**Carbamoyl-phosphate synthase [ammonia], mitochondrial (Cps1), Rattus norvegicus**

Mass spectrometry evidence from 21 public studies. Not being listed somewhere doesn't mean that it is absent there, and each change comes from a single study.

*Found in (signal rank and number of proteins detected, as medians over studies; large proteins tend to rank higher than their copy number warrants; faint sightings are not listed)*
• liver	#1 of 3000 (14 studies, middle half 1 to 4)
• liver microtissues	#1 of 880 (1 study)
• primary hepatocytes	#3 of 2200 (1 study)
• muscle	#210 of 1400 (1 study)
• INS-1 832/13 cells	#1100 of 3200 (1 study)
• brain	#1400 of 2800 (3 studies, 53 to 2100)
• testis	#1500 of 3000 (2 studies, 1000 to 2000)
• kidney	#1900 of 2900 (3 studies, 140 to 4800)
• heart	#2700 of 5200 (2 studies, 2400 to 2900)

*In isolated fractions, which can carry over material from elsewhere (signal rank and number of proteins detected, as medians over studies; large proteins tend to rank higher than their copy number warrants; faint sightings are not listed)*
• liver, microsomes	#100 of 5400 (1 study)
• primary hepatocytes, culture medium	#83 of 720 (1 study)

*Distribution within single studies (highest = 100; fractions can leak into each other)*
• liver 100, testis 1, skeletal muscle 1, spleen 1, down to brain 1

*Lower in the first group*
• angiotumoroids of primary rat breast tumor cells co-cultured with adipose-derived microvascular fragments in low-attachment culture vs spheroids of primary rat breast tumor cells grown in low-attachment culture | angiotumoroid (tumor cells plus microvascular fragments) vs tumor cell spheroid | 1.8× (n=4)
• membrane-enriched fraction of rat L6 myoblast cell line differentiated into myotubes | 7-day myotubes vs undifferentiated myoblasts | 3.2× (n=3)
• liver of rats | ZSF1 obese HFpEF vs WKY control | 1.5× (n=5)

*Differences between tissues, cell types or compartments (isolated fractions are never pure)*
• Rattus norvegicus | brain vs liver | 56× lower (n=3)
• Rattus norvegicus | liver vs brain | 160× higher (n=8, technical repeats)
• Rattus norvegicus | skeletal muscle vs liver, both fresh frozen | 7.3× lower (n=4)
• Rattus norvegicus | testis vs liver, both fresh frozen | 280× lower (n=4)
• Rattus norvegicus | testis vs liver | 30× lower (n=3)